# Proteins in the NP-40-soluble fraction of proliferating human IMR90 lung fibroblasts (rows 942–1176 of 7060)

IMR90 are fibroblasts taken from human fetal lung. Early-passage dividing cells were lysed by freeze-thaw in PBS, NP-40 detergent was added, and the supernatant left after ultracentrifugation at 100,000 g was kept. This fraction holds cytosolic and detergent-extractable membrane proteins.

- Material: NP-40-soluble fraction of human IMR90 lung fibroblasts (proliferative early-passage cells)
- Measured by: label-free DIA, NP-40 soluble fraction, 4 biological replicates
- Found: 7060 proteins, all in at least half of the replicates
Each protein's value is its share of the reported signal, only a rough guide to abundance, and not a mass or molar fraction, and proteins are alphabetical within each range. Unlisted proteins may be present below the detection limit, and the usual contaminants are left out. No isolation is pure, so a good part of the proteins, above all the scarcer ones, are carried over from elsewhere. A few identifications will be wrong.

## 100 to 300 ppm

| Gene | Accession | Name | Usual location |
| --- | --- | --- | --- |
| ABCE1 | P61221 | ATP-binding cassette sub-family E member 1 | cytoplasm and mitochondrion |
| ABHD11 | Q8NFV4 | sn-1-specific diacylglycerol lipase ABHD11 | mitochondrion |
| ACADM | P11310 | Medium-chain specific acyl-CoA dehydrogenase, mitochondrial | mitochondrion |
| ACAT1 | P24752 | Acetyl-CoA acetyltransferase, mitochondrial | mitochondrion |
| ACO2 | Q99798 | Aconitate hydratase, mitochondrial | mitochondrion |
| ACOX1 | Q15067 | Peroxisomal acyl-coenzyme A oxidase 1 | peroxisome |
| ACP1 | P24666 | Low molecular weight phosphotyrosine protein phosphatase | cytoplasm |
| ACTB | A0A2R8YFE2 | Actin beta |  |
| ACYP1 | P07311 | Acylphosphatase-1 |  |
| AGFG1 | P52594 | Arf-GAP domain and FG repeat-containing protein 1 | nucleus and cytoplasmic vesicle |
| AK3 | Q9UIJ7 | GTP:AMP phosphotransferase AK3, mitochondrial | mitochondrion |
| ALDOC | P09972 | Fructose-bisphosphate aldolase C |  |
| AMPD2 | Q01433 | AMP deaminase 2 |  |
| APEH | P13798 | Acylamino-acid-releasing enzyme | cytoplasm |
| APEX1 | P27695 | DNA repair nuclease/redox regulator APEX1 | nucleus and nucleolus |
| ARL1 | P40616 | ADP-ribosylation factor-like protein 1 | Golgi and membrane |
| ATG3 | Q9NT62 | Ubiquitin-like-conjugating enzyme ATG3 | cytoplasm |
| ATP2B4 | P23634 | Plasma membrane calcium-transporting ATPase 4 | cell membrane and cell projection |
| ATP6V1D | Q9Y5K8 | V-type proton ATPase subunit D | membrane and cytoplasmic vesicle |
| B4DLN1 | B4DLN1 | Mitochondrial dicarboxylate carrier |  |
| BPNT2 | Q9NX62 | Golgi-resident adenosine 3',5'-bisphosphate 3'-phosphatase | Golgi |
| CAB39 | Q9Y376 | Calcium-binding protein 39 | cytoplasm |
| CAMK2D | Q13557 | Calcium/calmodulin-dependent protein kinase type II subunit delta | cell membrane and sarcolemma |
| CANX | A0A7P0TAE9 | Calnexin |  |
| CAP2 | P40123 | Adenylyl cyclase-associated protein 2 | cell membrane |
| CBX5 | P45973 | Chromobox protein homolog 5 | nucleus and chromosome |
| CCN2 | P29279 | CCN family member 2 | secreted and extracellular space |
| CCT7 | Q99832 | T-complex protein 1 subunit eta | cytoplasm |
| CD248 | Q9HCU0 | Endosialin | membrane |
| CD276 | Q5ZPR3 | CD276 antigen | membrane |
| CDK7 | P50613 | Cyclin-dependent kinase 7 | nucleus and cytoplasm |
| CHMP5 | Q9NZZ3 | Charged multivesicular body protein 5 | cytoplasm and cytosol |
| CIAPIN1 | Q6FI81 | Anamorsin | cytoplasm and nucleus |
| CLTA | P09496 | Clathrin light chain A | cytoplasmic vesicle membrane and membrane |
| CMPK1 | P30085 | UMP-CMP kinase | nucleus and cytoplasm |
| CNDP2 | Q96KP4 | Cytosolic non-specific dipeptidase | cytoplasm |
| CNIH4 | Q9P003 | Protein cornichon homolog 4 | membrane and endoplasmic reticulum |
| CNRIP1 | Q96F85 | CB1 cannabinoid receptor-interacting protein 1 |  |
| COL2A1 | P02458 | Collagen alpha-1(II) chain | secreted and extracellular space |
| COLEC12 | Q5KU26 | Collectin-12 | membrane |
| COMMD7 | Q86VX2 | COMM domain-containing protein 7 | cytoplasmic vesicle |
| COPG1 | Q9Y678 | Coatomer subunit gamma-1 | cytoplasm and Golgi |
| COPS2 | P61201 | COP9 signalosome complex subunit 2 | cytoplasm and nucleus |
| COPS4 | Q9BT78 | COP9 signalosome complex subunit 4 | cytoplasm and nucleus |
| COX4I1 | P13073 | Cytochrome c oxidase subunit 4 isoform 1, mitochondrial | mitochondrion |
| CPOX | P36551 | Oxygen-dependent coproporphyrinogen-III oxidase, mitochondrial | mitochondrion |
| CSTF1 | Q05048 | Cleavage stimulation factor subunit 1 | nucleus |
| CTNNA1 | P35221 | Catenin alpha-1 | cytoplasm and cytoskeleton |
| CTNNB1 | P35222 | Catenin beta-1 | cytoplasm and nucleus |
| CTSA | P10619 | Lysosomal protective protein | lysosome |
| CTSB | P07858 | Cathepsin B | lysosome and melanosome |
| DCTD | P32321 | Deoxycytidylate deaminase |  |
| DIABLO | Q9NR28 | Diablo IAP-binding mitochondrial protein | mitochondrion and cytoplasm |
| DLAT | P10515 | Dihydrolipoyllysine-residue acetyltransferase component of pyruvate dehydrogenase complex, mitochondrial | mitochondrion |
| DLD | P09622 | Dihydrolipoyl dehydrogenase, mitochondrial | mitochondrion and nucleus |
| DNAJB11 | Q9UBS4 | DnaJ homolog subfamily B member 11 | endoplasmic reticulum |
| DNM1L | O00429 | Dynamin-1-like protein | cytoplasm and cytosol |
| DPYSL3 | Q14195 | Dihydropyrimidinase-related protein 3 | cytoplasm and cell projection |
| DRG2 | P55039 | Developmentally-regulated GTP-binding protein 2 | nucleus and cytoplasm |
| DYNC1H1 | Q14204 | Cytoplasmic dynein 1 heavy chain 1 | cytoplasm and cytoskeleton |
| DYNC1I2 | Q13409 | Cytoplasmic dynein 1 intermediate chain 2 | cytoplasm and cytoskeleton |
| DYNLRB1 | Q9NP97 | Dynein light chain roadblock-type 1 | cytoplasm and cytoskeleton |
| DYNLT1 | P63172 | Dynein light chain Tctex-type 1 | Golgi and cytoplasm |
| E5RI56 | E5RI56 | S-phase kinase-associated protein 1 |  |
| ECE1 | P42892 | Endothelin-converting enzyme 1 | cell membrane |
| EDF1 | O60869 | Endothelial differentiation-related factor 1 | cytoplasm and nucleus |
| EIF2B1 | Q14232 | Translation initiation factor eIF2B subunit alpha | cytoplasm and cytosol |
| EIF3H | O15372 | Eukaryotic translation initiation factor 3 subunit H | cytoplasm |
| EIF3J | O75822 | Eukaryotic translation initiation factor 3 subunit J | cytoplasm |
| EIF3M | Q7L2H7 | Eukaryotic translation initiation factor 3 subunit M | cytoplasm |
| EIF4G1 | Q04637 | Eukaryotic translation initiation factor 4 gamma 1 | cytoplasm and nucleus |
| ENG | P17813 | Endoglin | cell membrane |
| ENY2 | Q9NPA8 | Transcription and mRNA export factor ENY2 | nucleus and nucleoplasm |
| FAH | P16930 | Fumarylacetoacetase |  |
| FAM114A1 | Q8IWE2 | Protein NOXP20 | cytoplasm |
| FAM50A | Q14320 | Protein FAM50A | nucleus |
| FARSA | Q9Y285 | Phenylalanine--tRNA ligase alpha subunit | cytoplasm |
| FKBP2 | P26885 | Peptidyl-prolyl cis-trans isomerase FKBP2 | endoplasmic reticulum |
| GALNT2 | Q10471 | Polypeptide N-acetylgalactosaminyltransferase 2 | Golgi and secreted |
| GART | P22102 | Trifunctional purine biosynthetic protein adenosine-3 |  |
| GGH | Q92820 | Gamma-glutamyl hydrolase | secreted and extracellular space |
| GHITM | Q9H3K2 | Growth hormone-inducible transmembrane protein | mitochondrion |
| GINS2 | Q9Y248 | DNA replication complex GINS protein PSF2 | nucleus and chromosome |
| GM2A | P17900 | Ganglioside GM2 activator | lysosome |
| GNPDA2 | Q8TDQ7 | Glucosamine-6-phosphate deaminase 2 | cytoplasm |
| GNS | P15586 | N-acetylglucosamine-6-sulfatase | lysosome |
| GORASP2 | Q9H8Y8 | Golgi reassembly-stacking protein 2 | Golgi and endoplasmic reticulum |
| GPRC5A | Q8NFJ5 | Retinoic acid-induced protein 3 | cell membrane and cytoplasmic vesicle membrane |
| GPS1 | Q13098 | COP9 signalosome complex subunit 1 | cytoplasm and nucleus |
| GRPEL1 | Q9HAV7 | GrpE protein homolog 1, mitochondrial | mitochondrion |
| GSK3A | P49840 | Glycogen synthase kinase-3 alpha |  |
| GTF2F2 | P13984 | General transcription factor IIF subunit 2 | nucleus |
| GUK1 | Q16774 | Guanylate kinase | photoreceptor inner segment and cytoplasm |
| HEXA | P06865 | Beta-hexosaminidase subunit alpha | lysosome |
| HMGA1 | P17096 | High mobility group protein HMG-I/HMG-Y | nucleus and chromosome |
| HMGCS1 | Q01581 | Hydroxymethylglutaryl-CoA synthase, cytoplasmic | cytoplasm |
| HMOX1 | P09601 | Heme oxygenase 1 | endoplasmic reticulum |
| HNRNPA0 | Q13151 | Heterogeneous nuclear ribonucleoprotein A0 | nucleus |
| HNRNPD | Q14103 | Heterogeneous nuclear ribonucleoprotein D0 | nucleus and cytoplasm |
| HNRNPDL | O14979 | Heterogeneous nuclear ribonucleoprotein D-like | nucleus and cytoplasm |
| HNRNPL | P14866 | Heterogeneous nuclear ribonucleoprotein L | nucleus and nucleoplasm |
| HNRNPUL1 | Q9BUJ2 | Heterogeneous nuclear ribonucleoprotein U-like protein 1 | nucleus |
| HSD17B4 | P51659 | Peroxisomal multifunctional enzyme type 2 | peroxisome |
| IPO5 | O00410 | Importin-5 | cytoplasm and nucleus |
| IRGQ | Q8WZA9 | Immunity-related GTPase family Q protein | lysosome and cytoplasmic vesicle |
| IVD | P26440 | Isovaleryl-CoA dehydrogenase, mitochondrial | mitochondrion |
| LAMC1 | P11047 | Laminin subunit gamma-1 | secreted and extracellular space |
| LRP1 | Q07954 | Prolow-density lipoprotein receptor-related protein 1 | cell membrane and membrane |
| LSM1 | O15116 | U6 snRNA-associated Sm-like protein LSm1 | cytoplasm and p-body |
| LSS | P48449 | Lanosterol synthase | endoplasmic reticulum |
| LUC7L | Q9NQ29 | Putative RNA-binding protein Luc7-like 1 |  |
| M6PR | P20645 | Cation-dependent mannose-6-phosphate receptor | lysosome |
| MAP2K1 | Q02750 | Dual specificity mitogen-activated protein kinase kinase 1 | cytoplasm and cytoskeleton |
| MAP4 | E7EVA0 | Microtubule-associated protein |  |
| MCM3 | P25205 | DNA replication licensing factor MCM3 | nucleus and chromosome |
| MCTS1 | Q9ULC4 | Malignant T-cell-amplified sequence 1 | cytoplasm |
| METAP2 | P50579 | Methionine aminopeptidase 2 | cytoplasm |
| MMP14 | P50281 | Matrix metalloproteinase-14 | cell membrane and melanosome |
| MRPL38 | Q96DV4 | Large ribosomal subunit protein mL38 | mitochondrion |
| MRPL48 | Q96GC5 | Large ribosomal subunit protein mL48 | mitochondrion |
| MRPL58 | Q14197 | Large ribosomal subunit protein mL62 | mitochondrion |
| MRPL9 | Q9BYD2 | Large ribosomal subunit protein bL9m | mitochondrion |
| MRPS26 | Q9BYN8 | Small ribosomal subunit protein mS26 | mitochondrion |
| MYG1 | Q9HB07 | MYG1 exonuclease | nucleus and nucleoplasm |
| NCLN | Q969V3 | BOS complex subunit NCLN | endoplasmic reticulum |
| NDUFB1 | O75438 | NADH dehydrogenase [ubiquinone] 1 beta subcomplex subunit 1 | mitochondrion |
| NDUFB10 | O96000 | NADH dehydrogenase [ubiquinone] 1 beta subcomplex subunit 10 | mitochondrion |
| NDUFB11 | Q9NX14 | NADH dehydrogenase [ubiquinone] 1 beta subcomplex subunit 11, mitochondrial | mitochondrion |
| NDUFB4 | O95168 | NADH dehydrogenase [ubiquinone] 1 beta subcomplex subunit 4 | mitochondrion |
| NDUFS7 | O75251 | NADH dehydrogenase [ubiquinone] iron-sulfur protein 7, mitochondrial | mitochondrion |
| NRBP1 | Q9UHY1 | Nuclear receptor-binding protein | cytoplasm and cell cortex |
| NTMT1 | Q9BV86 | N-terminal Xaa-Pro-Lys N-methyltransferase 1 | nucleus |
| NUDC | Q9Y266 | Nuclear migration protein nudC | cytoplasm and cytoskeleton |
| NUP58 | Q9BVL2 | Nucleoporin p58/p45 | nucleus and nuclear pore complex |
| ORMDL3 | Q8N138 | ORM1-like protein 3 | endoplasmic reticulum |
| OXSR1 | O95747 | Serine/threonine-protein kinase OSR1 | cytoplasm |
| PARVA | Q9NVD7 | Alpha-parvin | cell junction and focal adhesion |
| PCMT1 | P22061 | Protein-L-isoaspartate(D-aspartate) O-methyltransferase | cytoplasm and cytosol |
| PDCD10 | Q9BUL8 | Programmed cell death protein 10 | cytoplasm and Golgi |
| PDHB | P11177 | Pyruvate dehydrogenase E1 component subunit beta, mitochondrial | mitochondrion |
| PDXK | O00764 | Pyridoxal kinase | cytoplasm and cytosol |
| PFDN5 | Q99471 | Prefoldin subunit 5 | nucleus and cytoplasm |
| PGM3 | O95394 | Phosphoacetylglucosamine mutase |  |
| PHGDH | O43175 | D-3-phosphoglycerate dehydrogenase |  |
| PIN1 | Q13526 | Peptidyl-prolyl cis-trans isomerase NIMA-interacting 1 | nucleus and cytoplasm |
| PITPNB | P48739 | Phosphatidylinositol transfer protein beta isoform | Golgi and endoplasmic reticulum |
| PLA2G7 | Q13093 | Platelet-activating factor acetylhydrolase | secreted and extracellular space |
| PLOD2 | O00469 | Procollagen-lysine,2-oxoglutarate 5-dioxygenase 2 | rough endoplasmic reticulum membrane |
| PLPP3 | O14495 | Phospholipid phosphatase 3 | cell membrane and basolateral cell membrane |
| PMPCB | O75439 | Mitochondrial-processing peptidase subunit beta | mitochondrion |
| PNO1 | Q9NRX1 | RNA-binding protein PNO1 | nucleus and nucleolus |
| PODXL | O00592 | Podocalyxin | apical cell membrane and cell projection |
| POFUT2 | Q9Y2G5 | GDP-fucose protein O-fucosyltransferase 2 | endoplasmic reticulum and Golgi |
| POGLUT3 | Q7Z4H8 | Protein O-glucosyltransferase 3 | endoplasmic reticulum |
| POLR2H | P52434 | DNA-directed RNA polymerases I, II, and III subunit RPABC3 | nucleus and nucleolus |
| PPIL3 | Q9H2H8 | Peptidyl-prolyl cis-trans isomerase-like 3 |  |
| PPM1G | O15355 | Protein phosphatase 1G | cytoplasm and membrane |
| PPP2R2A | P63151 | Serine/threonine-protein phosphatase 2A 55 kDa regulatory subunit B alpha isoform |  |
| PPP6C | O00743 | Serine/threonine-protein phosphatase 6 catalytic subunit | mitochondrion and cytoplasm |
| PRR14L | Q5THK1 | Protein PRR14L |  |
| PSAP | P07602 | Prosaposin | lysosome and secreted |
| PTPN11 | Q06124 | Tyrosine-protein phosphatase non-receptor type 11 | cytoplasm and nucleus |
| PTRH2 | Q9Y3E5 | Peptidyl-tRNA hydrolase 2, mitochondrial | mitochondrion |
| PURB | Q96QR8 | Transcriptional regulator protein Pur-beta | nucleus |
| QARS1 | P47897 | Glutamine--tRNA ligase | cytoplasm and cytosol |
| RAB13 | P51153 | Ras-related protein Rab-13 | cell membrane and cytoplasmic vesicle membrane |
| RAB4A | P20338 | Ras-related protein Rab-4A | membrane and cytoplasm |
| RAB8B | Q92930 | Ras-related protein Rab-8B | cell membrane and cytoplasmic vesicle |
| RABGGTB | P53611 | Geranylgeranyl transferase type-2 subunit beta |  |
| RAC1 | P63000 | Ras-related C3 botulinum toxin substrate 1 | cell membrane and melanosome |
| RAC2 | P15153 | Ras-related C3 botulinum toxin substrate 2 | cytoplasm |
| RALB | P11234 | Ras-related protein Ral-B | cell membrane and midbody |
| RARS1 | P54136 | Arginine--tRNA ligase, cytoplasmic | cytoplasm and cytosol |
| RBM12 | Q9NTZ6 | RNA-binding protein 12 | nucleus |
| RCN2 | Q14257 | Reticulocalbin-2 | endoplasmic reticulum |
| RDX | P35241 | Radixin | cell membrane and cytoplasm |
| RETREG3 | Q86VR2 | Reticulophagy regulator 3 | endoplasmic reticulum |
| RNF114 | Q9Y508 | E3 ubiquitin-protein ligase RNF114 | cytoplasm and nucleus |
| RPA2 | P15927 | Replication protein A 32 kDa subunit | nucleus and pml body |
| RPL12 | P30050 | Large ribosomal subunit protein uL11 | cytoplasm |
| RPL23 | P62829 | Large ribosomal subunit protein uL14 | cytoplasm |
| RPLP2 | P05387 | Large ribosomal subunit protein P2 |  |
| RPRD1B | Q9NQG5 | Regulation of nuclear pre-mRNA domain-containing protein 1B | nucleus |
| RPS13 | P62277 | Small ribosomal subunit protein uS15 | cytoplasm and nucleus |
| RPS18 | P62269 | Small ribosomal subunit protein uS13 | cytoplasm |
| RPS2 | P15880 | Small ribosomal subunit protein uS5 | cytoplasm and nucleus |
| RPS3A | P61247 | Small ribosomal subunit protein eS1 | cytoplasm and nucleus |
| RPS8 | P62241 | Small ribosomal subunit protein eS8 | cytoplasm and membrane |
| RRAS2 | P62070 | Ras-related protein R-Ras2 | cell membrane and Golgi |
| RRM1 | P23921 | Ribonucleoside-diphosphate reductase large subunit | cytoplasm |
| RTL8C | A6ZKI3 | Retrotransposon Gag-like protein 8C |  |
| SAE1 | Q9UBE0 | SUMO-activating enzyme subunit 1 | nucleus |
| SDF4 | Q9BRK5 | 45 kDa calcium-binding protein | Golgi and cytoplasm |
| SDHD | O14521 | Succinate dehydrogenase [ubiquinone] cytochrome b small subunit, mitochondrial | mitochondrion |
| SEC61A1 | P61619 | Protein transport protein Sec61 subunit alpha isoform 1 | endoplasmic reticulum |
| SEPTIN7 | Q16181 | Septin-7 | cytoplasm and chromosome |
| SERPINB2 | P05120 | Plasminogen activator inhibitor 2 | cytoplasm and secreted |
| SF3A1 | Q15459 | Splicing factor 3A subunit 1 | nucleus |
| SH3BGRL | O75368 | Adapter SH3BGRL | cytoplasm and cytosol |
| SH3BGRL2 | Q9UJC5 | SH3 domain-binding glutamic acid-rich-like protein 2 | nucleus |
| SLC16A1 | P53985 | Monocarboxylate transporter 1 | cell membrane and basolateral cell membrane |
| SLC7A5 | Q01650 | Large neutral amino acids transporter small subunit 1 | apical cell membrane and cell membrane |
| SMAP1 | Q8IYB5 | Stromal membrane-associated protein 1 | cell membrane |
| SNRNP70 | P08621 | U1 small nuclear ribonucleoprotein 70 kDa | nucleus and nucleoplasm |
| SNRPC | P09234 | U1 small nuclear ribonucleoprotein C | nucleus |
| SNX1 | Q13596 | Sorting nexin-1 | endosome membrane and Golgi |
| SORD | Q00796 | Sorbitol dehydrogenase | mitochondrion and cell projection |
| SPRYD4 | Q8WW59 | SPRY domain-containing protein 4 |  |
| SPTLC1 | O15269 | Serine palmitoyltransferase 1 | endoplasmic reticulum |
| SRPRB | Q9Y5M8 | Signal recognition particle receptor subunit beta | endoplasmic reticulum |
| STEEP1 | Q9H5V9 | STING ER exit protein | cytoplasm and endoplasmic reticulum |
| STX12 | Q86Y82 | Syntaxin-12 | endosome membrane and Golgi |
| SUGT1 | Q9Y2Z0 | Protein SGT1 homolog | cytoplasm and nucleus |
| SUMF2 | Q8NBJ7 | Inactive C-alpha-formylglycine-generating enzyme 2 | endoplasmic reticulum |
| SYNJ2BP | P57105 | Synaptojanin-2-binding protein | mitochondrion |
| TMEM179B | Q7Z7N9 | Transmembrane protein 179B | membrane |
| TMEM97 | Q5BJF2 | Sigma intracellular receptor 2 | rough endoplasmic reticulum membrane and nucleus |
| TOLLIP | Q9H0E2 | Toll-interacting protein | cytoplasm and endosome |
| TOMM20 | Q15388 | Mitochondrial import receptor subunit TOM20 homolog | mitochondrion |
| TRA2B | P62995 | Transformer-2 protein homolog beta | nucleus |
| TRIP13 | Q15645 | Pachytene checkpoint protein 2 homolog |  |
| UBE2V2 | Q15819 | Ubiquitin-conjugating enzyme E2 variant 2 |  |
| UBFD1 | O14562 | Ubiquitin domain-containing protein UBFD1 |  |
| UBL4A | P11441 | Ubiquitin-like protein 4A | cytoplasm and cytosol |
| UPF1 | Q92900 | Regulator of nonsense transcripts 1 | cytoplasm and p-body |
| USP10 | Q14694 | Ubiquitin carboxyl-terminal hydrolase 10 | cytoplasm and nucleus |
| VDAC3 | Q9Y277 | Non-selective voltage-gated ion channel VDAC3 | mitochondrion and membrane |
| VTA1 | Q9NP79 | Vacuolar protein sorting-associated protein VTA1 homolog | cytoplasm and endosome membrane |
| WDR18 | Q9BV38 | WD repeat-containing protein 18 | nucleus and nucleolus |
| WDR24 | Q96S15 | GATOR2 complex protein WDR24 | lysosome |
| XPNPEP1 | Q9NQW7 | Xaa-Pro aminopeptidase 1 | cytoplasm and cytosol |
| YIPF3 | Q9GZM5 | Protein YIPF3 | cell membrane and cytoplasm |
| ZBTB8OS | Q8IWT0 | Protein archease |  |
| ZFAND2B | Q8WV99 | AN1-type zinc finger protein 2B | endoplasmic reticulum |
| ZNRD2 | O60232 | Protein ZNRD2 | cytoplasm |